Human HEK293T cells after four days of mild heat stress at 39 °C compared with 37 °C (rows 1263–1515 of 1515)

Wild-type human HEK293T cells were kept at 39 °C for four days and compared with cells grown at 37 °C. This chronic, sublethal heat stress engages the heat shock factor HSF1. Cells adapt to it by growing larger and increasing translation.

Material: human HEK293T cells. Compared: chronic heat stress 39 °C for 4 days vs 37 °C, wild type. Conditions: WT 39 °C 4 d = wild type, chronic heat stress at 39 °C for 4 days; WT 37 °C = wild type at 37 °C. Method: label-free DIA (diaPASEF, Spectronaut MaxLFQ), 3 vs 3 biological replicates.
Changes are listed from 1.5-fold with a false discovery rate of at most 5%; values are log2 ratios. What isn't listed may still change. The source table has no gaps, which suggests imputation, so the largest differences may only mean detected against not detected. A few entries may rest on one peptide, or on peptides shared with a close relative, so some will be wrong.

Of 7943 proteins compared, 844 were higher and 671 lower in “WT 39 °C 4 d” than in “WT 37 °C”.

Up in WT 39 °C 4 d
{"gene": "ATP8B2", "name": "Phospholipid-transporting ATPase ID", "log2 fold change": "+0.7", "q": 0.002}
{"gene": "MTHFR", "name": "Methylenetetrahydrofolate reductase (NADPH)", "log2 fold change": "+0.7", "q": 0.0001}
{"gene": "SQOR", "name": "Sulfide:quinone oxidoreductase, mitochondrial", "log2 fold change": "+0.7", "q": 0.0002}
{"gene": "CISD2", "name": "CDGSH iron-sulfur domain-containing protein 2", "log2 fold change": "+0.7", "q": 0.0002}
{"gene": "BTD", "name": "Biotinidase", "log2 fold change": "+0.7", "q": 0.005}
{"gene": "TRMT61B", "name": "tRNA (adenine(58)-N(1))-methyltransferase, mitochondrial", "log2 fold change": "+0.7", "q": 0.0004}
{"gene": "F11R", "name": "Junctional adhesion molecule A", "log2 fold change": "+0.7", "q": "5e-05"}
{"gene": "MICAL1", "name": "[F-actin]-monooxygenase MICAL1", "log2 fold change": "+0.7", "q": 0.001}
{"gene": "KIAA1191", "name": "Putative monooxygenase p33MONOX", "log2 fold change": "+0.7", "q": 0.0002}
{"gene": "SLC44A2", "name": "Choline transporter-like protein 2", "log2 fold change": "+0.7", "q": 0.0002}
{"gene": "FAM114A1", "name": "Protein NOXP20", "log2 fold change": "+0.7", "q": "9e-05"}
{"gene": "CHP1", "name": "Calcineurin B homologous protein 1", "log2 fold change": "+0.7", "q": 0.0005}
{"gene": "TCP11L1", "name": "T-complex protein 11-like protein 1", "log2 fold change": "+0.7", "q": 0.004}
{"gene": "ARMCX3", "name": "Armadillo repeat-containing X-linked protein 3", "log2 fold change": "+0.7", "q": "5e-05"}
{"gene": "ERBB2", "name": "Receptor tyrosine-protein kinase erbB-2", "log2 fold change": "+0.7", "q": 0.006}
{"gene": "GALC", "name": "Galactocerebrosidase", "log2 fold change": "+0.7", "q": 0.002}
{"gene": "CDK5RAP2", "name": "CDK5 regulatory subunit-associated protein 2", "log2 fold change": "+0.7", "q": 0.003}
{"gene": "CLK2", "name": "Dual specificity protein kinase CLK2", "log2 fold change": "+0.7", "q": 0.005}
{"gene": "ZFHX4", "name": "Zinc finger homeobox protein 4", "log2 fold change": "+0.7", "q": 0.004}
{"gene": "SPR", "name": "Sepiapterin reductase", "log2 fold change": "+0.7", "q": "7e-05"}
{"gene": "HELZ2", "name": "3'-5' exoribonuclease HELZ2", "log2 fold change": "+0.7", "q": 0.009}
{"gene": "CHST12", "name": "Carbohydrate sulfotransferase 12", "log2 fold change": "+0.7", "q": 0.02}
{"gene": "CLDND1", "name": "Claudin domain-containing protein 1", "log2 fold change": "+0.7", "q": 0.04}
{"gene": "NIPSNAP3A", "name": "Protein NipSnap homolog 3A", "log2 fold change": "+0.7", "q": 0.0001}
{"gene": "CARS2", "name": "Probable cysteine--tRNA ligase, mitochondrial", "log2 fold change": "+0.7", "q": 0.0002}
{"gene": "PC", "name": "Pyruvate carboxylase, mitochondrial", "log2 fold change": "+0.7", "q": "6e-05"}
{"gene": "RYBP", "name": "RING1 and YY1-binding protein", "log2 fold change": "+0.7", "q": 0.003}
{"gene": "ANXA4", "name": "Annexin A4", "log2 fold change": "+0.7", "q": 0.0002}
{"gene": "CYLD", "name": "Ubiquitin carboxyl-terminal hydrolase CYLD", "log2 fold change": "+0.7", "q": 0.01}
{"gene": "ETFRF1", "name": "Electron transfer flavoprotein regulatory factor 1", "log2 fold change": "+0.7", "q": 0.004}
{"gene": "PALM", "name": "Paralemmin-1", "log2 fold change": "+0.7", "q": 0.003}
{"gene": "FAM83H", "name": "Protein FAM83H", "log2 fold change": "+0.7", "q": 0.01}
{"gene": "ANTXR2", "name": "Anthrax toxin receptor 2", "log2 fold change": "+0.7", "q": 0.007}
{"gene": "GSN", "name": "Gelsolin", "log2 fold change": "+0.7", "q": "7e-05"}
{"gene": "GPATCH2", "name": "G patch domain-containing protein 2", "log2 fold change": "+0.7", "q": 0.003}
{"gene": "NUMA1", "name": "Nuclear mitotic apparatus protein 1", "log2 fold change": "+0.7", "q": 0.0008}
{"gene": "HOXB9", "name": "Homeobox protein Hox-B9", "log2 fold change": "+0.7", "q": 0.005}
{"gene": "TMEM131", "name": "Transmembrane protein 131", "log2 fold change": "+0.7", "q": 0.008}
{"gene": "ZWINT", "name": "Outer kinetochore KNL1 complex subunit ZWINT", "log2 fold change": "+0.7", "q": 0.01}
{"gene": "VMA21", "name": "Vacuolar ATPase assembly integral membrane protein VMA21", "log2 fold change": "+0.7", "q": 0.0002}
{"gene": "TRIOBP", "name": "TRIO and F-actin-binding protein", "log2 fold change": "+0.7", "q": 0.002}
{"gene": "ARB2A", "name": "Cotranscriptional regulator ARB2A", "log2 fold change": "+0.7", "q": 0.0008}
{"gene": "ZBED5", "name": "Zinc finger BED domain-containing protein 5", "log2 fold change": "+0.7", "q": 0.03}
{"gene": "ADPGK", "name": "ADP-dependent glucokinase", "log2 fold change": "+0.7", "q": "7e-05"}
{"gene": "SEMA4F", "name": "Semaphorin-4F", "log2 fold change": "+0.7", "q": 0.02}
{"gene": "TSPYL1", "name": "Testis-specific Y-encoded-like protein 1", "log2 fold change": "+0.7", "q": 0.0003}
{"gene": "RALGPS2", "name": "Ras-specific guanine nucleotide-releasing factor RalGPS2", "log2 fold change": "+0.7", "q": 0.0005}
{"gene": "EHMT1", "name": "Histone-lysine N-methyltransferase EHMT1", "log2 fold change": "+0.7", "q": 0.0007}
{"gene": "DNAJB2", "name": "DnaJ homolog subfamily B member 2", "log2 fold change": "+0.7", "q": 0.003}
{"gene": "SORL1", "name": "Sortilin-related receptor", "log2 fold change": "+0.7", "q": 0.001}
{"gene": "PTPRG", "name": "Receptor-type tyrosine-protein phosphatase gamma", "log2 fold change": "+0.7", "q": 0.001}
{"gene": "CHID1", "name": "Chitinase domain-containing protein 1", "log2 fold change": "+0.7", "q": "8e-05"}
{"gene": "OGDH", "name": "2-oxoglutarate dehydrogenase complex component E1", "log2 fold change": "+0.7", "q": "6e-05"}
{"gene": "NFS1", "name": "Cysteine desulfurase", "log2 fold change": "+0.7", "q": 0.0003}
{"gene": "EI24", "name": "Etoposide-induced protein 2.4 homolog", "log2 fold change": "+0.7", "q": 0.0005}
{"gene": "FDX1", "name": "Adrenodoxin, mitochondrial", "log2 fold change": "+0.7", "q": 0.0003}
{"gene": "CDCA2", "name": "Cell division cycle-associated protein 2", "log2 fold change": "+0.7", "q": 0.007}
{"gene": "HEXB", "name": "Beta-hexosaminidase subunit beta", "log2 fold change": "+0.7", "q": 0.0001}
{"gene": "TOR1AIP1", "name": "Torsin-1A-interacting protein 1", "log2 fold change": "+0.7", "q": 0.0005}
{"gene": "CERS2", "name": "Ceramide synthase 2", "log2 fold change": "+0.7", "q": "6e-05"}
{"gene": "STRIP2", "name": "Striatin-interacting protein 2", "log2 fold change": "+0.7", "q": 0.005}
{"gene": "CAAP1", "name": "Caspase activity and apoptosis inhibitor 1", "log2 fold change": "+0.7", "q": 0.0008}
{"gene": "EHD3", "name": "EH domain-containing protein 3", "log2 fold change": "+0.7", "q": 0.008}
{"gene": "KAT2B", "name": "Histone acetyltransferase KAT2B", "log2 fold change": "+0.7", "q": 0.02}
{"gene": "SHKBP1", "name": "SH3KBP1-binding protein 1", "log2 fold change": "+0.7", "q": 0.01}
{"gene": "CDKAL1", "name": "Threonylcarbamoyladenosine tRNA methylthiotransferase", "log2 fold change": "+0.7", "q": 0.001}
{"gene": "TMEM260", "name": "Protein O-mannosyl-transferase TMEM260", "log2 fold change": "+0.7", "q": 0.03}
{"gene": "DNAJB1", "name": "DnaJ homolog subfamily B member 1", "log2 fold change": "+0.7", "q": 0.0005}
{"gene": "TEFM", "name": "Transcription elongation factor, mitochondrial", "log2 fold change": "+0.7", "q": 0.0004}
{"gene": "MTNAP1", "name": "Mitochondrial nucleoid-associated protein 1", "log2 fold change": "+0.7", "q": 0.002}
{"gene": "TENM3", "name": "Teneurin-3", "log2 fold change": "+0.7", "q": 0.007}
{"gene": "PLOD2", "name": "Procollagen-lysine,2-oxoglutarate 5-dioxygenase 2", "log2 fold change": "+0.7", "q": 0.0002}
{"gene": "AKAP11", "name": "A-kinase anchor protein 11", "log2 fold change": "+0.7", "q": 0.005}
{"gene": "GUCY1B1", "name": "Guanylate cyclase soluble subunit beta-1", "log2 fold change": "+0.7", "q": 0.02}
{"gene": "FADS2", "name": "Acyl-CoA 6-desaturase", "log2 fold change": "+0.7", "q": 0.0007}
{"gene": "ING4", "name": "Inhibitor of growth protein 4", "log2 fold change": "+0.7", "q": 0.002}
{"gene": "ASF1B", "name": "Histone chaperone ASF1B", "log2 fold change": "+0.7", "q": 0.005}
{"gene": "ACOX1", "name": "Peroxisomal acyl-coenzyme A oxidase 1", "log2 fold change": "+0.7", "q": 0.0007}
{"gene": "GXYLT1", "name": "Glucoside xylosyltransferase 1", "log2 fold change": "+0.7", "q": 0.0003}
{"gene": "PEX11A", "name": "Peroxisomal membrane protein 11A", "log2 fold change": "+0.7", "q": 0.005}
{"gene": "TAPT1", "name": "Transmembrane anterior posterior transformation protein 1 homolog", "log2 fold change": "+0.6", "q": 0.0002}
{"gene": "RBP1", "name": "Retinol-binding protein 1", "log2 fold change": "+0.6", "q": "9e-05"}
{"gene": "IDH2", "name": "Isocitrate dehydrogenase [NADP], mitochondrial", "log2 fold change": "+0.6", "q": 0.0003}
{"gene": "AKAP17A", "name": "A-kinase anchor protein 17A", "log2 fold change": "+0.6", "q": 0.0001}
{"gene": "KDM5A", "name": "Lysine-specific demethylase 5A", "log2 fold change": "+0.6", "q": 0.002}
{"gene": "GSDME", "name": "Gasdermin-E", "log2 fold change": "+0.6", "q": 0.0006}
{"gene": "ITM2C", "name": "Integral membrane protein 2C", "log2 fold change": "+0.6", "q": 0.0003}
{"gene": "ADCY9", "name": "Adenylate cyclase type 9", "log2 fold change": "+0.6", "q": 0.01}
{"gene": "ANO10", "name": "Anoctamin-10", "log2 fold change": "+0.6", "q": 0.005}
{"gene": "CTNNBIP1", "name": "Beta-catenin-interacting protein 1", "log2 fold change": "+0.6", "q": 0.007}
{"gene": "KMT5A", "name": "N-lysine methyltransferase KMT5A", "log2 fold change": "+0.6", "q": 0.01}
{"gene": "APPL2", "name": "DCC-interacting protein 13-beta", "log2 fold change": "+0.6", "q": 0.002}
{"gene": "BCL11A", "name": "BCL11 transcription factor A", "log2 fold change": "+0.6", "q": 0.002}
{"gene": "NEK7", "name": "Serine/threonine-protein kinase Nek7", "log2 fold change": "+0.6", "q": 0.0002}
{"gene": "ALG11", "name": "GDP-Man:Man(3)GlcNAc(2)-PP-Dol alpha-1,2-mannosyltransferase", "log2 fold change": "+0.6", "q": 0.0001}
{"gene": "PRPF18", "name": "Pre-mRNA-splicing factor 18", "log2 fold change": "+0.6", "q": 0.008}
{"gene": "FAM20B", "name": "Glycosaminoglycan xylosylkinase", "log2 fold change": "+0.6", "q": 0.0005}
{"gene": "CCDC90B", "name": "Coiled-coil domain-containing protein 90B, mitochondrial", "log2 fold change": "+0.6", "q": 0.0006}
{"gene": "DPY19L1", "name": "Probable C-mannosyltransferase DPY19L1", "log2 fold change": "+0.6", "q": 0.0003}
{"gene": "COA3", "name": "Cytochrome c oxidase assembly factor 3 homolog, mitochondrial", "log2 fold change": "+0.6", "q": 0.0005}
{"gene": "EHMT2", "name": "Histone-lysine N-methyltransferase EHMT2", "log2 fold change": "+0.6", "q": 0.0007}
{"gene": "NAGA", "name": "Alpha-N-acetylgalactosaminidase", "log2 fold change": "+0.6", "q": 0.01}
{"gene": "AURKA", "name": "Aurora kinase A", "log2 fold change": "+0.6", "q": 0.002}
{"gene": "RBMX2", "name": "RNA-binding motif protein, X-linked 2", "log2 fold change": "+0.6", "q": 0.02}
{"gene": "APMAP", "name": "Adipocyte plasma membrane-associated protein", "log2 fold change": "+0.6", "q": "6e-05"}
{"gene": "PI4K2A", "name": "Phosphatidylinositol 4-kinase type 2-alpha", "log2 fold change": "+0.6", "q": 0.0001}
{"gene": "SLAIN1", "name": "SLAIN motif-containing protein 1", "log2 fold change": "+0.6", "q": 0.003}
{"gene": "ATRAID", "name": "All-trans retinoic acid-induced differentiation factor", "log2 fold change": "+0.6", "q": 0.001}
{"gene": "DDB2", "name": "DNA damage-binding protein 2", "log2 fold change": "+0.6", "q": 0.0004}
{"gene": "SLC35F6", "name": "Solute carrier family 35 member F6", "log2 fold change": "+0.6", "q": 0.0009}
{"gene": "CBX8", "name": "Chromobox protein homolog 8", "log2 fold change": "+0.6", "q": 0.0006}
{"gene": "CACNG6", "name": "Voltage-dependent calcium channel gamma-6 subunit", "log2 fold change": "+0.6", "q": 0.0002}
{"gene": "ICE2", "name": "Little elongation complex subunit 2", "log2 fold change": "+0.6", "q": 0.005}
{"gene": "HACD3", "name": "Very-long-chain (3R)-3-hydroxyacyl-CoA dehydratase 3", "log2 fold change": "+0.6", "q": 0.0001}
{"gene": "GLYR1", "name": "Cytokine-like nuclear factor N-PAC", "log2 fold change": "+0.6", "q": 0.0002}
{"gene": "APBB2", "name": "Amyloid beta precursor protein binding family B member 2", "log2 fold change": "+0.6", "q": 0.05}
{"gene": "ISCU", "name": "Iron-sulfur cluster assembly enzyme ISCU", "log2 fold change": "+0.6", "q": 0.0003}
{"gene": "CDCA7L", "name": "Cell division cycle-associated 7-like protein", "log2 fold change": "+0.6", "q": 0.0008}
{"gene": "NOS1AP", "name": "Carboxyl-terminal PDZ ligand of neuronal nitric oxide synthase protein", "log2 fold change": "+0.6", "q": 0.006}
{"gene": "VMA22", "name": "Vacuolar ATPase assembly protein VMA22", "log2 fold change": "+0.6", "q": 0.003}
{"gene": "LAMB1", "name": "Laminin subunit beta-1", "log2 fold change": "+0.6", "q": 0.0004}
{"gene": "CRELD2", "name": "Protein disulfide isomerase CRELD2", "log2 fold change": "+0.6", "q": 0.0002}
{"gene": "GABARAPL2", "name": "Gamma-aminobutyric acid receptor-associated protein-like 2", "log2 fold change": "+0.6", "q": 0.0001}
{"gene": "POT1", "name": "Protection of telomeres protein 1", "log2 fold change": "+0.6", "q": 0.003}
{"gene": "KIF14", "name": "Kinesin-like protein KIF14", "log2 fold change": "+0.6", "q": 0.0005}
{"gene": "CD302", "name": "CD302 antigen", "log2 fold change": "+0.6", "q": 0.04}
{"gene": "MECOM", "name": "Histone-lysine N-methyltransferase MECOM", "log2 fold change": "+0.6", "q": 0.002}
{"gene": "DNAJC12", "name": "DnaJ homolog subfamily C member 12", "log2 fold change": "+0.6", "q": 0.006}
{"gene": "KDM5C", "name": "Lysine-specific demethylase 5C", "log2 fold change": "+0.6", "q": 0.0006}
{"gene": "APP", "name": "Amyloid-beta precursor protein", "log2 fold change": "+0.6", "q": 0.001}
{"gene": "GLIPR2", "name": "Golgi-associated plant pathogenesis-related protein 1", "log2 fold change": "+0.6", "q": 0.0001}
{"gene": "MESD", "name": "LRP chaperone MESD", "log2 fold change": "+0.6", "q": 0.0002}
{"gene": "SMPDL3B", "name": "Acid sphingomyelinase-like phosphodiesterase 3b", "log2 fold change": "+0.6", "q": 0.0002}
{"gene": "PLOD3", "name": "Multifunctional procollagen lysine hydroxylase and glycosyltransferase LH3", "log2 fold change": "+0.6", "q": "8e-05"}
{"gene": "TIAM1", "name": "Rho guanine nucleotide exchange factor TIAM1", "log2 fold change": "+0.6", "q": 0.009}
{"gene": "ULBP3", "name": "UL16-binding protein 3", "log2 fold change": "+0.6", "q": 0.003}
{"gene": "BUB1", "name": "Mitotic checkpoint serine/threonine-protein kinase BUB1", "log2 fold change": "+0.6", "q": 0.004}
{"gene": "SCPEP1", "name": "Retinoid-inducible serine carboxypeptidase", "log2 fold change": "+0.6", "q": 0.0002}
{"gene": "SCARB2", "name": "Lysosome membrane protein 2", "log2 fold change": "+0.6", "q": 0.001}
{"gene": "PXMP2", "name": "Peroxisomal membrane protein 2", "log2 fold change": "+0.6", "q": 0.0005}
{"gene": "GLB1", "name": "Beta-galactosidase", "log2 fold change": "+0.6", "q": 0.0002}
{"gene": "CHMP1B", "name": "Charged multivesicular body protein 1b", "log2 fold change": "+0.6", "q": 0.0008}
{"gene": "SLC15A4", "name": "Solute carrier family 15 member 4", "log2 fold change": "+0.6", "q": 0.002}
{"gene": "CLSTN1", "name": "Calsyntenin-1", "log2 fold change": "+0.6", "q": 0.008}
{"gene": "TRPT1", "name": "tRNA 2'-phosphotransferase 1", "log2 fold change": "+0.6", "q": 0.0003}
{"gene": "CDR2L", "name": "Cerebellar degeneration-related protein 2-like", "log2 fold change": "+0.6", "q": 0.006}
{"gene": "FLOT1", "name": "Flotillin-1", "log2 fold change": "+0.6", "q": "6e-05"}
{"gene": "KDM1B", "name": "Lysine-specific histone demethylase 2", "log2 fold change": "+0.6", "q": 0.0003}
{"gene": "ATF6", "name": "Cyclic AMP-dependent transcription factor ATF-6 alpha", "log2 fold change": "+0.6", "q": 0.01}
{"gene": "COLGALT1", "name": "Procollagen galactosyltransferase 1", "log2 fold change": "+0.6", "q": "6e-05"}
{"gene": "DYNC1LI2", "name": "Cytoplasmic dynein 1 light intermediate chain 2", "log2 fold change": "+0.6", "q": 0.0001}
{"gene": "IFI30", "name": "Gamma-interferon-inducible lysosomal thiol reductase", "log2 fold change": "+0.6", "q": 0.0004}
{"gene": "ITGB1", "name": "Integrin beta-1", "log2 fold change": "+0.6", "q": "5e-05"}
{"gene": "LMCD1", "name": "LIM and cysteine-rich domains protein 1", "log2 fold change": "+0.6", "q": 0.002}
{"gene": "CEP55", "name": "Centrosomal protein of 55 kDa", "log2 fold change": "+0.6", "q": 0.0004}
{"gene": "SLC25A20", "name": "Mitochondrial carnitine/acylcarnitine carrier protein", "log2 fold change": "+0.6", "q": 0.0002}
{"gene": "RRAS", "name": "Ras-related protein R-Ras", "log2 fold change": "+0.6", "q": 0.0005}
{"gene": "PCCA", "name": "Propionyl-CoA carboxylase alpha chain, mitochondrial", "log2 fold change": "+0.6", "q": 0.0005}
{"gene": "SMIM11", "name": "Small integral membrane protein 11", "log2 fold change": "+0.6", "q": 0.04}
{"gene": "ATL2", "name": "Atlastin-2", "log2 fold change": "+0.6", "q": 0.0008}
{"gene": "FLOT2", "name": "Flotillin-2", "log2 fold change": "+0.6", "q": "5e-05"}
{"gene": "PDE4DIP", "name": "Myomegalin", "log2 fold change": "+0.6", "q": 0.002}
{"gene": "TMT1B", "name": "Thiol S-methyltransferase TMT1B", "log2 fold change": "+0.6", "q": "8e-05"}
{"gene": "CREG1", "name": "Protein CREG1", "log2 fold change": "+0.6", "q": 0.01}
{"gene": "MXRA7", "name": "Matrix-remodeling-associated protein 7", "log2 fold change": "+0.6", "q": 0.01}
{"gene": "MLEC", "name": "Malectin", "log2 fold change": "+0.6", "q": 0.0001}
{"gene": "SLC26A6", "name": "Solute carrier family 26 member 6", "log2 fold change": "+0.6", "q": 0.02}
{"gene": "CLSPN", "name": "Claspin", "log2 fold change": "+0.6", "q": 0.004}
{"gene": "TUT1", "name": "Speckle targeted PIP5K1A-regulated poly(A) polymerase", "log2 fold change": "+0.6", "q": 0.01}
{"gene": "UACA", "name": "Uveal autoantigen with coiled-coil domains and ankyrin repeats", "log2 fold change": "+0.6", "q": 0.003}
{"gene": "MGAT1", "name": "Alpha-1,3-mannosyl-glycoprotein 2-beta-N-acetylglucosaminyltransferase", "log2 fold change": "+0.6", "q": 0.001}
{"gene": "APC", "name": "Adenomatous polyposis coli protein", "log2 fold change": "+0.6", "q": 0.005}
{"gene": "ZNF516", "name": "Zinc finger protein 516", "log2 fold change": "+0.6", "q": 0.005}
{"gene": "ATRN", "name": "Attractin", "log2 fold change": "+0.6", "q": 0.02}
{"gene": "TTC9C", "name": "Tetratricopeptide repeat protein 9C", "log2 fold change": "+0.6", "q": 0.001}
{"gene": "SYNJ2BP-COX16", "name": "Cytochrome c oxidase assembly protein COX16 homolog, mitochondrial", "log2 fold change": "+0.6", "q": 0.0002}
{"gene": "SMARCE1", "name": "SWI/SNF-related matrix-associated actin-dependent regulator of chromatin subfamily E member 1", "log2 fold change": "+0.6", "q": 0.001}
{"gene": "IGF1R", "name": "Insulin-like growth factor 1 receptor", "log2 fold change": "+0.6", "q": 0.0004}
{"gene": "COLGALT2", "name": "Procollagen galactosyltransferase 2", "log2 fold change": "+0.6", "q": 0.007}
{"gene": "STOM", "name": "Stomatin", "log2 fold change": "+0.6", "q": 0.0004}
{"gene": "FKBP9", "name": "Peptidyl-prolyl cis-trans isomerase FKBP9", "log2 fold change": "+0.6", "q": 0.0003}
{"gene": "FAM50B", "name": "Protein FAM50B", "log2 fold change": "+0.6", "q": 0.003}
{"gene": "PTPRS", "name": "Receptor-type tyrosine-protein phosphatase S", "log2 fold change": "+0.6", "q": 0.0007}
{"gene": "TMEM245", "name": "Transmembrane protein 245", "log2 fold change": "+0.6", "q": 0.002}
{"gene": "FBXO28", "name": "F-box only protein 28", "log2 fold change": "+0.6", "q": 0.002}
{"gene": "CYB5A", "name": "Cytochrome b5", "log2 fold change": "+0.6", "q": 0.0003}
{"gene": "ADGRL2", "name": "Adhesion G protein-coupled receptor L2", "log2 fold change": "+0.6", "q": 0.0006}
{"gene": "HTATIP2", "name": "Protein HTATIP2", "log2 fold change": "+0.6", "q": 0.0004}
{"gene": "E9PSI1", "name": "Transmembrane 9 superfamily member", "log2 fold change": "+0.6", "q": 0.0001}
{"gene": "FKBP2", "name": "Peptidyl-prolyl cis-trans isomerase FKBP2", "log2 fold change": "+0.6", "q": 0.0009}
{"gene": "PHLDB2", "name": "Pleckstrin homology-like domain family B member 2", "log2 fold change": "+0.6", "q": 0.0006}
{"gene": "UBL5", "name": "Ubiquitin-like protein 5", "log2 fold change": "+0.6", "q": 0.002}
{"gene": "FOXF2", "name": "Forkhead box protein F2", "log2 fold change": "+0.6", "q": 0.008}
{"gene": "SRPRA", "name": "Signal recognition particle receptor subunit alpha", "log2 fold change": "+0.6", "q": 0.0001}
{"gene": "FUT8", "name": "Alpha-(1,6)-fucosyltransferase", "log2 fold change": "+0.6", "q": 0.003}
{"gene": "SON", "name": "Protein SON", "log2 fold change": "+0.6", "q": 0.0004}
{"gene": "DCAF7", "name": "DDB1- and CUL4-associated factor 7", "log2 fold change": "+0.6", "q": 0.0001}
{"gene": "EOGT", "name": "EGF domain-specific O-linked N-acetylglucosamine transferase", "log2 fold change": "+0.6", "q": 0.006}
{"gene": "PDIA6", "name": "Protein disulfide-isomerase A6", "log2 fold change": "+0.6", "q": 0.0002}
{"gene": "SHROOM1", "name": "Protein Shroom1", "log2 fold change": "+0.6", "q": 0.03}
{"gene": "MGST3", "name": "Glutathione S-transferase 3, mitochondrial", "log2 fold change": "+0.6", "q": 0.001}
{"gene": "PLPP6", "name": "Polyisoprenoid diphosphate/phosphate phosphohydrolase PLPP6", "log2 fold change": "+0.6", "q": 0.005}
{"gene": "UHRF1", "name": "E3 ubiquitin-protein ligase UHRF1", "log2 fold change": "+0.6", "q": 0.0002}
{"gene": "CBX5", "name": "Chromobox protein homolog 5", "log2 fold change": "+0.6", "q": 0.0009}
{"gene": "SGPL1", "name": "Sphingosine-1-phosphate lyase 1", "log2 fold change": "+0.6", "q": "7e-05"}
{"gene": "NHSL3", "name": "NHS-like protein 3", "log2 fold change": "+0.6", "q": 0.002}
{"gene": "GALNT7", "name": "N-acetylgalactosaminyltransferase 7", "log2 fold change": "+0.6", "q": 0.0001}
{"gene": "CRACD", "name": "Capping protein-inhibiting regulator of actin dynamics", "log2 fold change": "+0.6", "q": 0.02}
{"gene": "MOB3A", "name": "MOB kinase activator 3A", "log2 fold change": "+0.6", "q": 0.03}
{"gene": "TIMM17B", "name": "Mitochondrial import inner membrane translocase subunit Tim17-B", "log2 fold change": "+0.6", "q": 0.0001}
{"gene": "DNAJC1", "name": "DnaJ homolog subfamily C member 1", "log2 fold change": "+0.6", "q": 0.0002}
{"gene": "SYDE1", "name": "Rho GTPase-activating protein SYDE1", "log2 fold change": "+0.6", "q": 0.003}
{"gene": "POLR2F", "name": "DNA-directed RNA polymerases I, II, and III subunit RPABC2", "log2 fold change": "+0.6", "q": 0.02}

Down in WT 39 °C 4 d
{"gene name": "RPL35A", "protein": "Large ribosomal subunit protein eL33", "log2 fold change": -0.6, "q": 0.0002}
{"gene name": "AAMP", "protein": "Angio-associated migratory cell protein", "log2 fold change": -0.6, "q": 0.0001}
{"gene name": "NAA15", "protein": "N-alpha-acetyltransferase 15, NatA auxiliary subunit", "log2 fold change": -0.6, "q": "5e-05"}
{"gene name": "EIF4A1", "protein": "Eukaryotic initiation factor 4A-I", "log2 fold change": -0.6, "q": 0.0001}
{"gene name": "IFT81", "protein": "Intraflagellar transport protein 81 homolog", "log2 fold change": -0.6, "q": 0.002}
{"gene name": "RPL13", "protein": "Large ribosomal subunit protein eL13", "log2 fold change": -0.6, "q": "6e-05"}
{"gene name": "NET1", "protein": "Neuroepithelial cell-transforming gene 1 protein", "log2 fold change": -0.6, "q": 0.002}
{"gene name": "MRPS16", "protein": "Small ribosomal subunit protein bS16m", "log2 fold change": -0.6, "q": 0.01}
{"gene name": "OTUD6B", "protein": "Deubiquitinase OTUD6B", "log2 fold change": -0.6, "q": 0.003}
{"gene name": "UTP14A", "protein": "U3 small nucleolar RNA-associated protein 14 homolog A", "log2 fold change": -0.6, "q": 0.002}
{"gene name": "TEAD4", "protein": "Transcriptional enhancer factor TEF-3", "log2 fold change": -0.6, "q": 0.05}
{"gene name": "FAU", "protein": "40S ribosomal protein S30", "log2 fold change": -0.6, "q": 0.003}
{"gene name": "IFT74", "protein": "Intraflagellar transport protein 74 homolog", "log2 fold change": -0.6, "q": 0.0004}
{"gene name": "ELP2", "protein": "Elongator complex protein 2", "log2 fold change": -0.6, "q": 0.0002}
{"gene name": "RPL27", "protein": "Large ribosomal subunit protein eL27", "log2 fold change": -0.6, "q": 0.0003}
{"gene name": "PHKG2", "protein": "Phosphorylase b kinase gamma catalytic chain, liver/testis isoform", "log2 fold change": -0.6, "q": 0.0001}
{"gene name": "SELENOO", "protein": "Protein adenylyltransferase SelO, mitochondrial", "log2 fold change": -0.6, "q": 0.003}
{"gene name": "COQ6", "protein": "Ubiquinone biosynthesis monooxygenase COQ6, mitochondrial", "log2 fold change": -0.6, "q": 0.001}
{"gene name": "DNPH1", "protein": "5-hydroxymethyl-dUMP N-hydrolase", "log2 fold change": -0.6, "q": 0.0004}
{"gene name": "ATE1", "protein": "Arginyl-tRNA--protein transferase 1", "log2 fold change": -0.6, "q": 0.0009}
{"gene name": "PAICS", "protein": "Bifunctional phosphoribosylaminoimidazole carboxylase/phosphoribosylaminoimidazole succinocarboxamide synthetase", "log2 fold change": -0.6, "q": 0.0002}
{"gene name": "FOXRED1", "protein": "FAD-dependent oxidoreductase domain-containing protein 1", "log2 fold change": -0.6, "q": 0.0009}
{"gene name": "NCL", "protein": "Nucleolin", "log2 fold change": -0.6, "q": 0.0002}
{"gene name": "SRP72", "protein": "Signal recognition particle subunit SRP72", "log2 fold change": -0.6, "q": 0.0001}
{"gene name": "ARHGEF1", "protein": "Rho guanine nucleotide exchange factor 1", "log2 fold change": -0.6, "q": 0.0001}
{"gene name": "RPL18A", "protein": "Large ribosomal subunit protein eL20", "log2 fold change": -0.6, "q": 0.0001}
{"gene name": "ZNF668", "protein": "Zinc finger protein 668", "log2 fold change": -0.6, "q": 0.02}
{"gene name": "PVR", "protein": "Poliovirus receptor", "log2 fold change": -0.6, "q": 0.001}
{"gene name": "CA8", "protein": "Carbonic anhydrase-related protein", "log2 fold change": -0.6, "q": 0.02}
{"gene name": "RPL30", "protein": "Large ribosomal subunit protein eL30", "log2 fold change": -0.6, "q": 0.0003}
{"gene name": "BOLA2", "protein": "BolA-like protein 2", "log2 fold change": -0.6, "q": 0.0003}
{"gene name": "GHDC", "protein": "GH3 domain-containing protein", "log2 fold change": -0.6, "q": 0.001}
{"gene name": "NOL6", "protein": "Nucleolar protein 6", "log2 fold change": -0.6, "q": 0.0003}
{"gene name": "RPL26", "protein": "Large ribosomal subunit protein uL24", "log2 fold change": -0.6, "q": 0.005}
{"gene name": "A0A0U1RQV5", "protein": "Eukaryotic translation initiation factor 6", "log2 fold change": -0.6, "q": 0.003}
{"gene name": "NEFL", "protein": "Neurofilament light polypeptide", "log2 fold change": -0.6, "q": 0.0004}
{"gene name": "NIT2", "protein": "Omega-amidase NIT2", "log2 fold change": -0.6, "q": "8e-05"}
{"gene name": "LYPLAL1", "protein": "Lysophospholipase-like protein 1", "log2 fold change": -0.6, "q": 0.0008}
{"gene name": "PRMT1", "protein": "Protein arginine N-methyltransferase 1", "log2 fold change": -0.6, "q": 0.0004}
{"gene name": "FPGS", "protein": "Folylpolyglutamate synthase, mitochondrial", "log2 fold change": -0.6, "q": 0.007}